Rattus norvegicus Actl7a, Actin-like protein 7A

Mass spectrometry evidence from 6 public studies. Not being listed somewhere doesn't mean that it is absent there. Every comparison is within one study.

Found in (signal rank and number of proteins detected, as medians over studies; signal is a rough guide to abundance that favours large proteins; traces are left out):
* testis: no. 1400 of 3000 (4 studies, 1200 to 1600)
* spermatids: no. 1900 of 4200 (1 study)
* spermatocytes: no. 2200 of 4300 (1 study)

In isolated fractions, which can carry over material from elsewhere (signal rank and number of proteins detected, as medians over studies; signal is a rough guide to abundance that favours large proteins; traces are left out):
* spermatids, manchette: no. 110 of 1700 (1 study)

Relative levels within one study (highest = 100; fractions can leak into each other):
* testis 100

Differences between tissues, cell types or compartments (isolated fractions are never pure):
* testis vs kidney, in Rattus norvegicus: quantified only in testis (n=4)